# Scfd1 Sec1 family domain-containing protein 1, Mus musculus (entries 1 to 203 of 407)

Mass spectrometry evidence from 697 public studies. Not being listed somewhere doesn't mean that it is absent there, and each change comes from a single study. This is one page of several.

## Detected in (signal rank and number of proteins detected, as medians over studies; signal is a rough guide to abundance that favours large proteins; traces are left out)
mini-oocytes | no. 400 of 6000 (1 study)
late 2-cell embryo | no. 390 of 5200 (2 studies, 320 to 470)
late 1-cell embryo | no. 410 of 5200 (2 studies, 320 to 500)
MII oocytes | no. 420 of 5200 (3 studies, 380 to 530)
MIN6 cells | no. 450 of 5600 (2 studies, 380 to 530)
lacrimal gland | no. 250 of 1500 (1 study)
pancreatic islets | no. 500 of 5700 (6 studies, 210 to 1000)
colon epithelium (Mus musculus with Citrobacter rodentium) | no. 590 of 6300 (1 study)
KP-1 cells | no. 450 of 3600 (1 study)
B16 cells | no. 570 of 5600 (1 study)
full-grown oocytes | no. 440 of 3200 (2 studies, 360 to 520)
KPK cells | no. 520 of 3700 (1 study)
sublingual gland | no. 550 of 3900 (1 study)
pancreas | no. 620 of 4800 (4 studies, 380 to 840)
lung fibroblasts | no. 770 of 7100 (1 study)
B16-F10 cells | no. 790 of 7400 (1 study)
pancreatic beta cells | no. 480 of 2700 (2 studies, 390 to 570)
spinal cord neural stem cells | no. 680 of 5400 (1 study)
submandibular gland | no. 580 of 3900 (1 study)
NSC-34 cells | no. 760 of 6300 (1 study)
LLC cells | no. 720 of 5500 (1 study)
forebrain | no. 840 of 7600 (1 study)
embryo head | no. 850 of 7400 (1 study)
pulmonary artery smooth muscle cells | no. 490 of 2200 (1 study)
oocytes and preimplantation embryos | no. 530 of 2600 (1 study)
C2C12 cells | no. 820 of 6100 (2 studies, 480 to 1200)
MutuDC cells | no. 860 of 6400 (1 study)
intestinal epithelial cells | no. 940 of 7300 (1 study)
ML-1 cells | no. 930 of 7000 (1 study)
pericytes | no. 800 of 5000 (1 study)
tenocytes | no. 890 of 6200 (1 study)
gastric epithelial cells | no. 760 of 4400 (1 study)
2-cell embryo | no. 500 of 1800 (2 studies, 390 to 610)
1-cell embryo | no. 530 of 2000 (2 studies, 430 to 620)
germinal vesicle oocytes | no. 720 of 3800 (2 studies, 700 to 750)
liver endothelial cells | no. 760 of 4100 (1 study)
Neuro-2a cells | no. 1000 of 6900 (3 studies, 860 to 1800)
4-cell embryo | no. 510 of 1700 (4 studies, 370 to 590)
proximal colon | no. 960 of 5900 (1 study)
colon epithelial cells | no. 860 of 4700 (5 studies, 680 to 1200)
fibroblasts | no. 1000 of 6400 (2 studies, 630 to 1400)
8-cell embryo | no. 560 of 1900 (4 studies, 540 to 610)
spermatocytes | no. 1100 of 7000 (1 study)
cardiac endothelial cells | no. 610 of 2100 (1 study)
embryo | no. 980 of 5400 (2 studies, 620 to 1300)
calvarial osteoblasts | no. 930 of 4800 (1 study)
Paneth cells (Mus musculus with Salmonella enterica) | no. 910 of 4600 (1 study)
iKras PDAC cells | no. 970 of 5100 (1 study)
LM3 cells | no. 1000 of 5800 (1 study)
ileum | no. 1100 of 6100 (1 study)
spleen B cells | no. 1100 of 5900 (2 studies, 1000 to 1100)
lymph node fibroblastic reticular cells | no. 730 of 2800 (1 study)
Paneth cells | no. 940 of 4600 (1 study)
distal colon | no. 1100 of 6000 (1 study)
round spermatids | no. 1100 of 6100 (2 studies, 780 to 1400)
liver sinusoidal endothelial cells | no. 1100 of 6500 (1 study)
3T3-L1 adipocytes | no. 780 of 3000 (1 study)
cortical astrocytes | no. 1200 of 6500 (1 study)
blood progenitor cells | no. 1300 of 8300 (1 study)
lymph node T cells | no. 1200 of 7000 (1 study)
activated B cells | no. 1400 of 7800 (2 studies, 1200 to 1500)
morula | no. 770 of 2400 (4 studies, 690 to 1100)
bEnd.3 cells | no. 1100 of 5300 (2 studies, 1100 to 1200)
B cells | no. 1200 of 6000 (3 studies, 810 to 1700)
E0771 cells | no. 1200 of 6000 (1 study)
skin fibroblasts | no. 1200 of 5400 (1 study)
blastocyst | no. 1100 of 4300 (4 studies, 880 to 1500)
MH22a cells | no. 1300 of 6300 (1 study)
kidney medullary cells | no. 1100 of 4200 (1 study)
metaphase II oocytes | no. 670 of 1600 (1 study)
Y1 cells | no. 980 of 3400 (1 study)
primary myoblasts | no. 1200 of 5000 (2 studies, 990 to 1400)
AML cells | no. 1300 of 5600 (1 study)
cortical thymic epithelial cells | no. 930 of 2900 (1 study)
spermatogonia | no. 1300 of 5900 (2 studies, 980 to 1700)
cardiac outflow tract | no. 1400 of 6200 (1 study)
dorsal root ganglion | no. 1500 of 7900 (3 studies, 800 to 1700)
pluripotent stem cells | no. 1400 of 7000 (1 study)
CLU177 cells | no. 1100 of 4100 (1 study)
forepaw | no. 1000 of 3500 (1 study)
macrophages | no. 1300 of 5500 (2 studies, 870 to 1700)
somites | no. 1500 of 7500 (1 study)
podocytes | no. 1300 of 5500 (2 studies, 1200 to 1400)
cytotoxic T cells | no. 1400 of 6600 (5 studies, 840 to 1500)
embryonic fibroblasts | no. 1300 of 5300 (24 studies, middle half 860 to 1500)
spinal cord macrophages | no. 1600 of 8400 (1 study)
TtT/GF cells | no. 800 of 2000 (1 study)
Th17 cells | no. 1200 of 4600 (2 studies, 1100 to 1300)
lens | no. 1000 of 3100 (2 studies, 860 to 1100)
prostate | no. 1000 of 3100 (2 studies, 910 to 1100)
testis | no. 1300 of 5200 (9 studies, middle half 840 to 1700)
T cells | no. 1400 of 6100 (3 studies, 1300 to 1700)
neocortex | no. 1300 of 5100 (1 study)
large intestine | no. 1600 of 7300 (1 study)
osteoclasts | no. 1100 of 3400 (1 study)
cortical neurons (Mus musculus with West Nile virus) | no. 1300 of 4800 (1 study)
activated splenocytes | no. 1300 of 5000 (1 study)
bone marrow-derived macrophages | no. 1200 of 4300 (12 studies, middle half 960 to 1900)
jejunum | no. 1500 of 6700 (2 studies, 1400 to 1700)
preCFU-E bone marrow progenitors | no. 1300 of 4400 (1 study)
glomeruli | no. 1900 of 9700 (1 study)
Ba/F3 cells | no. 1300 of 4900 (3 studies, 1300 to 1800)
thalamus | no. 1800 of 8800 (1 study)
mIMCD-3 cells | no. 1400 of 5100 (2 studies, 900 to 1900)
anterior presomitic mesoderm | no. 1700 of 7500 (1 study)
gonadal adipose tissue | no. 1600 of 6400 (1 study)
lung adenocarcinoma cells | no. 1500 of 5500 (1 study)
astrocytes | no. 1600 of 6800 (2 studies, 580 to 2700)
head | no. 1500 of 5800 (1 study)
diaphragm | no. 1600 of 6100 (1 study)
Hoxb8-derived macrophages | no. 1400 of 5100 (2 studies, 1300 to 1600)
CGR8 cells | no. 1600 of 6000 (1 study)
cortical neurons | no. 1500 of 5800 (6 studies, 970 to 2200)
CD8+ T cells | no. 1600 of 6500 (15 studies, middle half 1400 to 1800)
N9 microglia | no. 1600 of 6300 (1 study)
oocytes | no. 910 of 2000 (7 studies, 170 to 1400)
brain endothelial cells | no. 1300 of 4300 (5 studies, 280 to 1700)
kidney tubules | no. 1600 of 6100 (2 studies, 1400 to 1700)
bone marrow monocytes | no. 1300 of 4100 (1 study)
RAW264.7 cells | no. 1400 of 4900 (5 studies, 1300 to 2400)
alveolar type 2 cells | no. 1300 of 3700 (1 study)
reprogrammed hepatocytes | no. 1300 of 3800 (1 study)
paw skin | no. 1700 of 6900 (2 studies, 1600 to 1900)
CD4+ T cells | no. 1700 of 7100 (7 studies, 1000 to 2900)
cultured microglia | no. 1700 of 7000 (1 study)
stomach | no. 1800 of 7700 (3 studies, 1700 to 2100)
spleen T cells | no. 1200 of 3300 (1 study)
back skin | no. 1300 of 3600 (1 study)
lung | no. 1600 of 5700 (19 studies, middle half 1200 to 1800)
gastruloids | no. 1500 of 5000 (1 study)
small intestine epithelium | no. 1400 of 4200 (2 studies, 970 to 1800)
retinal progenitor cells | no. 1400 of 4700 (1 study)
small cell lung cancer cells | no. 1600 of 5700 (1 study)
BV-2 cells | no. 1600 of 6100 (4 studies, 1100 to 2600)
liver | no. 1500 of 4800 (84 studies, middle half 1200 to 1700)
peripheral nerve | no. 1100 of 2900 (1 study)
splenic red pulp macrophages | no. 1700 of 6400 (1 study)
NCU10K cells | no. 1300 of 3600 (1 study)
epididymal white adipose tissue | no. 1600 of 5500 (4 studies, 780 to 2000)
gonadal white adipocytes | no. 1900 of 7600 (1 study)
colon | no. 1200 of 3300 (12 studies, middle half 1000 to 1600)
activated CD4+ T cells | no. 1500 of 4600 (2 studies, 1300 to 1600)
thymus | no. 1900 of 7800 (3 studies, 1300 to 2100)
hepatocytes | no. 1300 of 3900 (5 studies, 1000 to 1500)
alveolar macrophages | no. 1400 of 4000 (1 study)
preosteoclasts | no. 1600 of 5600 (1 study)
spleen | no. 1700 of 6300 (12 studies, middle half 1500 to 1800)
posterior presomitic mesoderm | no. 1900 of 7400 (1 study)
heart left ventricle | no. 1400 of 4200 (5 studies, 1300 to 2200)
GT1-7 cells | no. 1300 of 3700 (1 study)
neural progenitor cells | no. 1500 of 4600 (2 studies, 1200 to 1800)
bone marrow neutrophils | no. 1400 of 4000 (3 studies, 1100 to 1800)
lung tumor | no. 1600 of 5000 (2 studies, 1300 to 1900)
glomerular endothelial cells | no. 1400 of 4000 (1 study)
natural killer cells | no. 1500 of 4600 (2 studies, 1400 to 1600)
lung neutrophils | no. 1400 of 4200 (1 study)
brown adipose tissue | no. 1500 of 4300 (11 studies, middle half 1100 to 1800)
MPC3 cells | no. 1100 of 2500 (1 study)
neural retina | no. 1800 of 6200 (2 studies, 1600 to 1900)
olfactory bulb | no. 1500 of 4800 (2 studies, 1300 to 1800)
nucleus pulposus | no. 1500 of 4300 (1 study)
colon enterocytes | no. 870 of 1500 (1 study)
cortical GFP-negative cells | no. 1400 of 3900 (2 studies, 1400 to 1500)
sciatic nerve | no. 1700 of 5500 (6 studies, 680 to 2600)
frontal cortex | no. 1700 of 5400 (2 studies, 1500 to 1900)
cecum | no. 1500 of 4200 (1 study)
intestine | no. 2000 of 7600 (3 studies, 1900 to 2500)
colon absorptive progenitor cells | no. 920 of 1600 (1 study)
BMA3.1A7 cells | no. 1700 of 5500 (1 study)
Pfa1 cells | no. 1500 of 4100 (1 study)
J774A.1 cells | no. 1800 of 5900 (1 study)
blood myeloid cells | no. 1800 of 6000 (1 study)
muscle | no. 1400 of 3500 (1 study)
preMegE bone marrow progenitors | no. 1500 of 4200 (1 study)
embryonic stem cells | no. 1600 of 5000 (25 studies, middle half 1400 to 1900)
bone marrow pro/pre-B cells | no. 1500 of 4200 (1 study)
cortical cultures (Mus musculus with Human alphaherpesvirus 1) | no. 1500 of 4100 (1 study)
neural stem cells | no. 1500 of 4000 (3 studies, 1100 to 1700)
immortalized macrophages | no. 1400 of 3400 (2 studies, 1300 to 1500)
forebrain excitatory neurons | no. 1600 of 4700 (1 study)
cortical cultures | no. 1500 of 4200 (1 study)
colon secretory progenitor cells | no. 790 of 1100 (1 study)
cochlea | no. 840 of 1300 (1 study)
mast cells | no. 1900 of 6600 (1 study)
peritoneal macrophages | no. 1900 of 6800 (1 study)
liver-recruited macrophages | no. 1600 of 4600 (1 study)
naive CD4+ T cells | no. 1400 of 3500 (4 studies, 960 to 1600)
subcutaneous adipose tissue | no. 1900 of 6200 (2 studies, 1300 to 2500)
hippocampal neurons | no. 2000 of 7300 (2 studies, 1900 to 2200)
Hoxb8 progenitor cells | no. 1700 of 4800 (1 study)
mixed forebrain culture | no. 1400 of 3300 (1 study)
primary neurons | no. 2300 of 9200 (1 study)
lens fiber cells | no. 1200 of 2300 (1 study)
NIH-3T3 cells | no. 1700 of 4900 (7 studies, 1200 to 2300)
Th2 cells | no. 2100 of 7200 (2 studies, 2000 to 2100)
primary hepatocytes | no. 1700 of 4900 (2 studies, 1300 to 2100)
right atrium | no. 1800 of 5500 (2 studies, 1600 to 2000)
cultured hippocampal neurons | no. 1600 of 4400 (1 study)
brainstem | no. 1700 of 5000 (2 studies, 1300 to 2200)
dentate gyrus | no. 1700 of 4700 (1 study)
visceral adipose tissue | no. 2000 of 6300 (2 studies, 1400 to 2500)
left atrium | no. 1800 of 5300 (2 studies, 1600 to 2000)
muscle satellite cells | no. 1300 of 2700 (1 study)